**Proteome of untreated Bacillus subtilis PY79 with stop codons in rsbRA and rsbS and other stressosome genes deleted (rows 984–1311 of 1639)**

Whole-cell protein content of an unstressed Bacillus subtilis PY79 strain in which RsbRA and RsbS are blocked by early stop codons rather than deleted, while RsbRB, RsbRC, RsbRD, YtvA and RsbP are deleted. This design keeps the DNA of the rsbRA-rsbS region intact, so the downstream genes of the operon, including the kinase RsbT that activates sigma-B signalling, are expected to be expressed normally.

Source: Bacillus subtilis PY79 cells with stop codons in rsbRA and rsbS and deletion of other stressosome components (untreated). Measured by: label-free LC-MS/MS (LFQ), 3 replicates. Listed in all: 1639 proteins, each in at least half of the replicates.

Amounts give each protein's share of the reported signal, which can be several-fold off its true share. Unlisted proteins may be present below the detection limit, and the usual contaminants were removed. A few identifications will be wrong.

| Gene | Protein name | Share (ppm) | Found in |
| --- | --- | --- | --- |
| malR | Transcriptional regulatory protein MalR | 64 | 3/3 |
| hemA | Glutamyl-tRNA reductase | 64 | 3/3 |
| ribC | Bifunctional riboflavin kinase/FMN adenylyltransferase | 64 | 3/3 |
| yrhF | Uncharacterized protein YrhF | 64 | 3/3 |
| iolR | HTH-type transcriptional regulator IolR | 64 | 3/3 |
| fapR | Transcription factor FapR | 63 | 3/3 |
| copZ | Copper chaperone CopZ | 63 | 3/3 |
| pbpB | Penicillin-binding protein 2B | 63 | 3/3 |
| ybfF | Uncharacterized protein YbfF | 63 | 3/3 |
| nfeD1 | Membrane protein NfeD1b | 63 | 3/3 |
| msrB | Peptide methionine sulfoxide reductase MsrB | 63 | 3/3 |
| yhbD | Uncharacterized protein YhbD | 63 | 3/3 |
| cypB | Bifunctional cytochrome P450/NADPH--P450 reductase 2 | 62 | 3/3 |
| ywhA | Uncharacterized HTH-type transcriptional regulator YwhA | 62 | 3/3 |
| prkC | Serine/threonine-protein kinase PrkC | 62 | 3/3 |
| rocG | Catabolic NAD-specific glutamate dehydrogenase RocG | 62 | 3/3 |
| ytqA | Uncharacterized protein YtqA | 62 | 3/3 |
| glcK | Glucokinase | 62 | 3/3 |
| glvA | Maltose-6'-phosphate glucosidase | 62 | 3/3 |
| yutD | Putative antitoxin YutD | 62 | 3/3 |
| minC | Septum site-determining protein MinC | 61 | 3/3 |
| xerC | Tyrosine recombinase XerC | 61 | 2/3 |
| rsbU | Phosphoserine phosphatase RsbU | 61 | 3/3 |
| rsmI | Ribosomal RNA small subunit methyltransferase I | 61 | 3/3 |
| ylbF | Regulatory protein YlbF | 61 | 3/3 |
| ppsA | Plipastatin synthase subunit A | 61 | 2/3 |
| nfrA2 | FMN reductase [NAD(P)H] | 61 | 3/3 |
| degS | Signal transduction histidine-protein kinase/phosphatase DegS | 61 | 3/3 |
| cheA | Chemotaxis protein CheA | 61 | 3/3 |
| dhbC | Isochorismate synthase DhbC | 61 | 3/3 |
| dhaS | Putative aldehyde dehydrogenase DhaS | 60 | 3/3 |
| thiM | Hydroxyethylthiazole kinase | 60 | 3/3 |
| recR | Recombination protein RecR | 60 | 3/3 |
| ygxA | Uncharacterized protein YgxA | 60 | 3/3 |
| pcrB | Heptaprenylglyceryl phosphate synthase | 60 | 3/3 |
| uvrA | UvrABC system protein A | 59 | 3/3 |
| treR | HTH-type transcriptional regulator TreR | 59 | 3/3 |
| yheB | UPF0754 membrane protein YheB | 59 | 3/3 |
| nagP | PTS system N-acetylglucosamine-specific EIICB component | 59 | 3/3 |
| metP | Methionine import system permease protein MetP | 59 | 3/3 |
| yfmS | Putative sensory transducer protein YfmS | 58 | 3/3 |
| spx | Global transcriptional regulator Spx | 58 | 3/3 |
| lysC | Aspartokinase 2 | 58 | 3/3 |
| ytrE | ABC transporter ATP-binding protein YtrE | 58 | 3/3 |
| ydiR | Type II restriction enzyme BsuMI component YdiR | 58 | 3/3 |
| mcsA | Protein-arginine kinase activator protein | 58 | 3/3 |
| yitV | Putative esterase YitV | 58 | 3/3 |
| yrkD | Uncharacterized protein YrkD | 58 | 3/3 |
| yacL | Uncharacterized PIN and TRAM-domain containing protein YacL | 57 | 3/3 |
| fhuC | Iron(3+)-hydroxamate import ATP-binding protein FhuC | 57 | 3/3 |
| citA | Citrate synthase 1 | 57 | 3/3 |
| ywbO | Uncharacterized protein YwbO | 57 | 3/3 |
| cgoX | Coproporphyrinogen III oxidase | 57 | 3/3 |
| cheR | Chemotaxis protein methyltransferase | 57 | 3/3 |
| ybcI | Uncharacterized protein YbcI | 57 | 3/3 |
| floT | Flotillin-like protein FloT | 57 | 3/3 |
| yydB | Uncharacterized metallophosphoesterase-like protein YydB | 57 | 3/3 |
| ywgA | Uncharacterized protein YwgA | 56 | 3/3 |
| ykuN | Probable flavodoxin 1 | 56 | 3/3 |
| ctaB2 | Protoheme IX farnesyltransferase 2 | 56 | 3/3 |
| menF | Isochorismate synthase MenF | 56 | 3/3 |
| ilvC | Ketol-acid reductoisomerase (NADP(+)) | 56 | 3/3 |
| recF | DNA replication and repair protein RecF | 56 | 3/3 |
| yvbT | Uncharacterized protein YvbT | 56 | 3/3 |
| xkdK | Phage-like element PBSX protein XkdK | 56 | 3/3 |
| sigB | RNA polymerase sigma-B factor | 56 | 3/3 |
| ykuP | Probable flavodoxin 2 | 56 | 3/3 |
| bshA | N-acetyl-alpha-D-glucosaminyl L-malate synthase | 56 | 3/3 |
| ruvA | Holliday junction branch migration complex subunit RuvA | 56 | 3/3 |
| dltE | Uncharacterized oxidoreductase DltE | 56 | 3/3 |
| yutE | Putative RNase YutE | 55 | 3/3 |
| yukC | ESX secretion system protein YukC | 55 | 3/3 |
| ymcA | Uncharacterized protein YmcA | 55 | 3/3 |
| rnpA | Ribonuclease P protein component | 55 | 3/3 |
| yrvD | Uncharacterized protein YrvD | 55 | 3/3 |
| yuxO | Putative esterase ComA2 | 55 | 3/3 |
| lytB | Amidase enhancer | 55 | 3/3 |
| dnaX | DNA polymerase III subunit tau | 54 | 3/3 |
| folC | Dihydrofolate synthase/folylpolyglutamate synthase | 54 | 3/3 |
| ispD | 2-C-methyl-D-erythritol 4-phosphate cytidylyltransferase | 54 | 3/3 |
| yrkL | Uncharacterized NAD(P)H oxidoreductase YrkL | 54 | 3/3 |
| cggR | Central glycolytic genes regulator | 54 | 3/3 |
| crh | HPr-like protein Crh | 54 | 2/3 |
| yjbK | Putative triphosphatase YjbK | 54 | 3/3 |
| pncA | Uncharacterized isochorismatase family protein PncA | 53 | 3/3 |
| yvdT | Uncharacterized HTH-type transcriptional regulator YvdT | 53 | 3/3 |
| dnaI | Replicative helicase loader DnaI | 53 | 3/3 |
| yqeM | Putative methyltransferase YqeM | 53 | 3/3 |
| yxaF | Uncharacterized HTH-type transcriptional regulator YxaF | 53 | 3/3 |
| ylaI | Uncharacterized protein YlaI | 53 | 2/3 |
| ydjN | Uncharacterized protein YdjN | 53 | 3/3 |
| ytkD | Putative 8-oxo-dGTP diphosphatase YtkD | 53 | 3/3 |
| buk | Probable butyrate kinase | 53 | 3/3 |
| yitI | Uncharacterized N-acetyltransferase YitI | 53 | 3/3 |
| recJ | Single-stranded-DNA-specific exonuclease RecJ | 53 | 3/3 |
| ytrF | ABC transporter permease YtrF | 53 | 3/3 |
| gdpP | Cyclic-di-AMP phosphodiesterase GdpP | 52 | 3/3 |
| hxlA | 3-hexulose-6-phosphate synthase | 52 | 3/3 |
| bmrA | Multidrug resistance ABC transporter ATP-binding/permease protein BmrA | 52 | 3/3 |
| purH | Bifunctional purine biosynthesis protein PurH | 52 | 3/3 |
| rnhC | Ribonuclease HIII | 52 | 3/3 |
| ylaL | Uncharacterized protein YlaL | 52 | 3/3 |
| thyA2 | Thymidylate synthase 2 | 52 | 3/3 |
| ypzJ | Uncharacterized protein YpzJ | 51 | 3/3 |
| yhcX | Probable hydrolase YhcX | 51 | 3/3 |
| birA | Bifunctional ligase/repressor BirA | 51 | 3/3 |
| hemW | Heme chaperone HemW | 51 | 3/3 |
| yacD | Putative peptidyl-prolyl cis-trans isomerase YacD | 51 | 3/3 |
| bshB1 | N-acetyl-alpha-D-glucosaminyl L-malate deacetylase 1 | 51 | 3/3 |
| ytxG | UPF0478 protein YtxG | 50 | 3/3 |
| ydjE | Uncharacterized sugar kinase YdjE | 50 | 3/3 |
| nth | Endonuclease III | 50 | 3/3 |
| ydiS | Type II restriction enzyme BsuMI component YdiS | 50 | 3/3 |
| mcpB | Methyl-accepting chemotaxis protein McpB | 50 | 3/3 |
| nrdR | Transcriptional repressor NrdR | 50 | 3/3 |
| mdtP | Multidrug transporter protein MdtP | 50 | 3/3 |
| yitU | 5-amino-6-(5-phospho-D-ribitylamino)uracil phosphatase YitU | 50 | 3/3 |
| cdaR | CdaA regulatory protein CdaR | 50 | 3/3 |
| purT | Formate-dependent phosphoribosylglycinamide formyltransferase | 50 | 3/3 |
| moaB | Molybdenum cofactor biosynthesis protein B | 49 | 3/3 |
| ywbD | Putative ribosomal RNA large subunit methyltransferase YwbD | 49 | 3/3 |
| ygaE | UPF0421 protein YgaE | 49 | 3/3 |
| proI | Pyrroline-5-carboxylate reductase 2 | 49 | 3/3 |
| ecsA | ABC-type transporter ATP-binding protein EcsA | 49 | 3/3 |
| yueB | ESX secretion system protein YueB | 49 | 3/3 |
| yfmJ | Putative NADP-dependent oxidoreductase YfmJ | 49 | 3/3 |
| dfrA | Dihydrofolate reductase | 48 | 3/3 |
| uvrB | UvrABC system protein B | 48 | 3/3 |
| yteJ | Uncharacterized membrane protein YteJ | 48 | 3/3 |
| lnrK | Transcriptional regulatory protein LnrK | 48 | 3/3 |
| sipT | Signal peptidase I T | 48 | 3/3 |
| yhdL | Probable anti-sigma-M factor YhdL | 48 | 3/3 |
| ywpJ | Phosphatase YwpJ | 48 | 3/3 |
| comN | Post-transcriptional regulator ComN | 48 | 3/3 |
| metAA | Homoserine O-acetyltransferase | 48 | 3/3 |
| ypmS | Uncharacterized protein YpmS | 48 | 3/3 |
| ywlG | UPF0340 protein YwlG | 48 | 3/3 |
| xseA | Exodeoxyribonuclease 7 large subunit | 48 | 3/3 |
| yhcT | Uncharacterized RNA pseudouridine synthase YhcT | 47 | 3/3 |
| ykzS | Uncharacterized protein YkzS | 47 | 2/3 |
| ydbS | UPF0699 transmembrane protein YdbS | 47 | 3/3 |
| rph | Rifampicin phosphotransferase | 47 | 3/3 |
| maf | dTTP/UTP pyrophosphatase | 47 | 3/3 |
| yocD | Putative carboxypeptidase YocD | 47 | 3/3 |
| xre | HTH-type transcriptional regulator Xre | 47 | 3/3 |
| queE | 7-carboxy-7-deazaguanine synthase | 47 | 3/3 |
| mccB | Cystathionine gamma-lyase | 47 | 3/3 |
| aroK | Shikimate kinase | 47 | 3/3 |
| ykrK | Uncharacterized protein YkrK | 47 | 3/3 |
| ykpB | Uncharacterized oxidoreductase YkpB | 47 | 3/3 |
| ysoA | TPR repeat-containing protein YsoA | 46 | 3/3 |
| htrA | Serine protease Do-like HtrA | 46 | 3/3 |
| yfjC | Uncharacterized protein YfjC | 46 | 3/3 |
| azr | FMN-dependent NADPH-azoreductase | 46 | 3/3 |
| aroD | 3-dehydroquinate dehydratase | 46 | 3/3 |
| gbsR | HTH-type transcriptional repressor GbsR | 46 | 3/3 |
| yvbI | Uncharacterized protein YvbI | 46 | 3/3 |
| cheV | Chemotaxis protein CheV | 46 | 3/3 |
| aroH | Chorismate mutase AroH | 46 | 3/3 |
| mgtE | Magnesium transporter MgtE | 46 | 3/3 |
| gcvPB | Probable glycine dehydrogenase (decarboxylating) subunit 2 | 46 | 3/3 |
| yrkA | UPF0053 protein YrkA | 46 | 3/3 |
| alsD | Alpha-acetolactate decarboxylase | 46 | 3/3 |
| ydjM | Uncharacterized protein YdjM | 46 | 3/3 |
| miaA | tRNA dimethylallyltransferase | 46 | 3/3 |
| csrA | Translational regulator CsrA | 45 | 3/3 |
| rnz | Ribonuclease Z | 45 | 3/3 |
| prmC | Release factor glutamine methyltransferase | 45 | 3/3 |
| dltB | Teichoic acid D-alanyltransferase | 45 | 3/3 |
| sigW | ECF RNA polymerase sigma factor SigW | 45 | 3/3 |
| phoP | Alkaline phosphatase synthesis transcriptional regulatory protein PhoP | 45 | 3/3 |
| mcpC | Methyl-accepting chemotaxis protein McpC | 45 | 3/3 |
| yhfP | Putative quinone oxidoreductase YhfP | 45 | 3/3 |
| ydfG | Uncharacterized protein YdfG | 45 | 3/3 |
| galK | Galactokinase | 45 | 3/3 |
| yqhS | 3-dehydroquinate dehydratase | 45 | 3/3 |
| csoR | Copper-sensing transcriptional repressor CsoR | 45 | 3/3 |
| ydeO | UPF0750 membrane protein YdeO | 44 | 3/3 |
| yesJ | Uncharacterized N-acetyltransferase YesJ | 44 | 3/3 |
| rqcP2 | Ribosome-associated protein quality control protein P2 | 44 | 3/3 |
| yqiS | Probable phosphate butyryltransferase | 44 | 3/3 |
| menA | 1,4-dihydroxy-2-naphthoate octaprenyltransferase | 43 | 2/3 |
| lytF | Peptidoglycan endopeptidase LytF | 43 | 3/3 |
| sacP | PTS system sucrose-specific EIIBC component | 43 | 3/3 |
| oppF | Oligopeptide transport ATP-binding protein OppF | 43 | 3/3 |
| holA | DNA polymerase III subunit delta | 43 | 3/3 |
| yxiG | Uncharacterized protein YxiG | 43 | 3/3 |
| ycsD | Uncharacterized protein YcsD | 43 | 3/3 |
| yrzL | UPF0297 protein YrzL | 43 | 3/3 |
| yxkD | UPF0750 membrane protein YxkD | 43 | 3/3 |
| khpB | RNA-binding protein KhpB | 43 | 3/3 |
| ytkA | Uncharacterized protein YtkA | 43 | 3/3 |
| yppE | Uncharacterized protein YppE | 42 | 3/3 |
| yvbK | Uncharacterized N-acetyltransferase YvbK | 42 | 3/3 |
| ytbE | Uncharacterized oxidoreductase YtbE | 42 | 3/3 |
| sdhC | Succinate dehydrogenase cytochrome b558 subunit | 42 | 3/3 |
| ydeM | Uncharacterized protein YdeM | 42 | 3/3 |
| yjqA | Uncharacterized protein YjqA | 42 | 3/3 |
| yfmQ | Uncharacterized protein YfmQ | 42 | 3/3 |
| moaA | GTP 3',8-cyclase | 42 | 3/3 |
| znuC | High-affinity zinc uptake system ATP-binding protein ZnuC | 42 | 3/3 |
| yurR | Uncharacterized oxidoreductase YurR | 42 | 3/3 |
| mgfK | Gluconeogenesis factor | 41 | 3/3 |
| csbB | Putative glycosyltransferase CsbB | 41 | 3/3 |
| dat | D-alanine aminotransferase | 41 | 3/3 |
| ylbA | Uncharacterized protein YlbA | 41 | 3/3 |
| ymfI | Uncharacterized oxidoreductase YmfI | 41 | 3/3 |
| yjcN | Uncharacterized protein YjcN | 41 | 3/3 |
| ecsB | Protein EcsB | 40 | 3/3 |
| yqkE | Uncharacterized protein YqkE | 40 | 3/3 |
| ysmB | Uncharacterized HTH-type transcriptional regulator YsmB | 40 | 3/3 |
| yxjI | Uncharacterized protein YxjI | 40 | 3/3 |
| rnhB | Ribonuclease HII | 40 | 3/3 |
| yobO | Putative phage-related protein YobO | 40 | 2/3 |
| hemAT | Heme-based aerotactic transducer HemAT | 40 | 3/3 |
| ytrB | ABC transporter ATP-binding protein YtrB | 40 | 3/3 |
| msmX | Oligosaccharides import ATP-binding protein MsmX | 40 | 3/3 |
| ywnA | Putative HTH-type transcriptional regulator YwnA | 40 | 3/3 |
| ywjB | Uncharacterized protein YwjB | 40 | 3/3 |
| nrgB | Nitrogen regulatory PII-like protein | 39 | 3/3 |
| yfhJ | Uncharacterized protein YfhJ | 39 | 2/3 |
| fliD | Flagellar hook-associated protein 2 | 39 | 3/3 |
| ywjA | Uncharacterized ABC transporter ATP-binding protein YwjA | 39 | 3/3 |
| yqfW | Putative nucleotidase YqfW | 39 | 3/3 |
| pabA | Aminodeoxychorismate/anthranilate synthase component 2 | 39 | 3/3 |
| yheG | Uncharacterized protein YheG | 39 | 3/3 |
| mnmM | tRNA (mnm(5)s(2)U34)-methyltransferase | 39 | 3/3 |
| yhaP | Uncharacterized protein YhaP | 38 | 2/3 |
| rocR | Transcriptional activator RocR | 38 | 3/3 |
| sigX | ECF RNA polymerase sigma factor SigX | 38 | 3/3 |
| ykoM | Uncharacterized HTH-type transcriptional regulator YkoM | 38 | 3/3 |
| fbp | Fructose-1,6-bisphosphatase class 3 | 38 | 3/3 |
| ysdB | Sigma-w pathway protein YsdB | 38 | 3/3 |
| yyaE | Probable oxidoreductase YyaE | 37 | 3/3 |
| ywnG | Uncharacterized protein YwnG | 37 | 2/3 |
| kdgR | HTH-type transcriptional regulator KdgR | 37 | 3/3 |
| yycC | Uncharacterized protein YycC | 37 | 3/3 |
| pyrAB | Carbamoyl phosphate synthase pyrimidine-specific large chain | 37 | 3/3 |
| ycgT | Ferredoxin--NADP reductase 1 | 37 | 3/3 |
| yhbE | Uncharacterized protein YhbE | 37 | 3/3 |
| yvgL | Putative ABC transporter substrate-binding lipoprotein YvgL | 37 | 3/3 |
| yetN | Uncharacterized protein YetN | 37 | 3/3 |
| spoIIIE | DNA translocase SpoIIIE | 37 | 3/3 |
| yvaP | Uncharacterized HTH-type transcriptional regulator YvaP | 37 | 3/3 |
| cheW | Chemotaxis protein CheW | 37 | 3/3 |
| yfmP | HTH-type transcriptional regulator YfmP | 37 | 3/3 |
| kbl | 8-amino-7-oxononanoate synthase 1 | 37 | 3/3 |
| ypiB | UPF0302 protein YpiB | 36 | 3/3 |
| rsiX | Anti-sigma-X factor RsiX | 36 | 3/3 |
| nadK2 | NAD kinase 2 | 36 | 3/3 |
| holB | DNA polymerase III subunit delta' | 36 | 3/3 |
| yrbE | Uncharacterized oxidoreductase YrbE | 36 | 3/3 |
| truA | tRNA pseudouridine synthase A | 36 | 3/3 |
| recQ | ATP-dependent DNA helicase RecQ | 36 | 3/3 |
| ykuI | Uncharacterized EAL-domain containing protein YkuI | 35 | 3/3 |
| yobJ | Uncharacterized protein YobJ | 35 | 3/3 |
| yxiE | Universal stress protein YxiE | 35 | 3/3 |
| dctA | C4-dicarboxylate transport protein | 35 | 3/3 |
| mutL | DNA mismatch repair protein MutL | 35 | 3/3 |
| ycnB | Uncharacterized MFS-type transporter YcnB | 35 | 3/3 |
| fliS | Flagellar secretion chaperone FliS | 35 | 3/3 |
| nin | DNA-entry nuclease inhibitor | 35 | 3/3 |
| cca | CCA-adding enzyme | 35 | 3/3 |
| ykvS | Uncharacterized protein YkvS | 35 | 3/3 |
| ymfC | Uncharacterized HTH-type transcriptional regulator YmfC | 35 | 3/3 |
| nadR | Transcription repressor NadR | 35 | 3/3 |
| fadB | Probable enoyl-CoA hydratase | 35 | 3/3 |
| mrnC | Mini-ribonuclease 3 | 34 | 3/3 |
| cdaA | Cyclic di-AMP synthase CdaA | 34 | 3/3 |
| pksN | Polyketide synthase PksN | 34 | 2/3 |
| spo0B | Sporulation initiation phosphotransferase B | 34 | 3/3 |
| yybB | Probable metallo-hydrolase YybB | 34 | 3/3 |
| ywnH | Putative phosphinothricin acetyltransferase YwnH | 34 | 3/3 |
| yxzC | Uncharacterized protein YxzC | 34 | 3/3 |
| dhbE | 2,3-dihydroxybenzoate-AMP ligase | 34 | 3/3 |
| sacA | Sucrose-6-phosphate hydrolase | 34 | 3/3 |
| yjdA | Uncharacterized oxidoreductase YjdA | 34 | 3/3 |
| yflK | Uncharacterized protein YflK | 34 | 3/3 |
| mutY | Adenine DNA glycosylase | 33 | 3/3 |
| galT | Galactose-1-phosphate uridylyltransferase | 33 | 3/3 |
| dnaG | DNA primase | 33 | 3/3 |
| ybcF | Putative carbonic anhydrase-like protein YbcF | 33 | 3/3 |
| mhqA | Putative ring-cleaving dioxygenase MhqA | 33 | 3/3 |
| lytG | Exo-glucosaminidase LytG | 33 | 3/3 |
| pheA | Prephenate dehydratase | 33 | 3/3 |
| mrpA | Na(+)/H(+) antiporter subunit A | 33 | 3/3 |
| sirB | Sirohydrochlorin ferrochelatase | 33 | 3/3 |
| rlmH | Ribosomal RNA large subunit methyltransferase H | 33 | 3/3 |
| lrgB | Antiholin-like protein LrgB | 33 | 2/3 |
| rsiW | Anti-sigma-W factor RsiW | 32 | 3/3 |
| yoyC | Uncharacterized protein YoyC | 32 | 3/3 |
| fliL | Flagellar protein FliL | 32 | 3/3 |
| ypfA | Uncharacterized protein YpfA | 32 | 3/3 |
| iolH | Protein IolH | 32 | 3/3 |
| yjbI | Group 2 truncated hemoglobin YjbI | 32 | 3/3 |
| yfjR | Uncharacterized oxidoreductase YfjR | 32 | 3/3 |
| iolC | 5-dehydro-2-deoxygluconokinase | 32 | 3/3 |
| yknY | Uncharacterized ABC transporter ATP-binding protein YknY | 32 | 3/3 |
| ung | Uracil-DNA glycosylase | 32 | 3/3 |
| yycH | Two-component system WalR/WalK regulatory protein YycH | 31 | 3/3 |
| yqxJ | Uncharacterized protein YqxJ | 31 | 3/3 |
| tcyB | L-cystine transport system permease protein TcyB | 31 | 3/3 |
| purK | N5-carboxyaminoimidazole ribonucleotide synthase | 31 | 3/3 |
| yvrP | Putative efflux system protein YvrP | 31 | 3/3 |
| ohrR | Organic hydroperoxide resistance transcriptional regulator | 31 | 3/3 |
| khpA | RNA-binding protein KhpA | 31 | 3/3 |
| yjcH | Uncharacterized protein YjcH | 31 | 3/3 |
| xerD | Tyrosine recombinase XerD | 31 | 3/3 |
| ccdB | Protein CcdB | 31 | 3/3 |
| mdtR | HTH-type transcriptional repressor MdtR | 31 | 3/3 |
| purL | Phosphoribosylformylglycinamidine synthase subunit PurL | 31 | 3/3 |
| yhdR | Putative aspartate aminotransferase YhdR | 31 | 3/3 |
| yuxG | Uncharacterized oxidoreductase YuxG | 31 | 3/3 |
| etfA | Electron transfer flavoprotein subunit alpha | 31 | 3/3 |
| purE | N5-carboxyaminoimidazole ribonucleotide mutase | 31 | 3/3 |
| ycbG | Uncharacterized HTH-type transcriptional regulator YcbG | 31 | 3/3 |
| ydbM | Putative acyl-CoA dehydrogenase YdbM | 31 | 3/3 |
| xylR | Xylose repressor | 30 | 2/3 |
| yerO | Uncharacterized HTH-type transcriptional regulator YerO | 30 | 3/3 |
| ytcJ | Putative amidohydrolase YtcJ | 30 | 3/3 |
| ybcH | Uncharacterized protein YbcH | 30 | 3/3 |
| iolG | Inositol 2-dehydrogenase/D-chiro-inositol 3-dehydrogenase | 30 | 3/3 |
| yszB | UPF0735 ACT domain-containing protein YszB | 29 | 3/3 |
| yodB | HTH-type transcriptional regulator YodB | 29 | 3/3 |
| cheB | Protein-glutamate methylesterase/protein-glutamine glutaminase | 29 | 3/3 |
| fadE | Probable acyl-CoA dehydrogenase | 29 | 3/3 |
| yqfB | Membrane protein YqfB | 29 | 3/3 |
| yfiV | Uncharacterized HTH-type transcriptional regulator YfiV | 29 | 3/3 |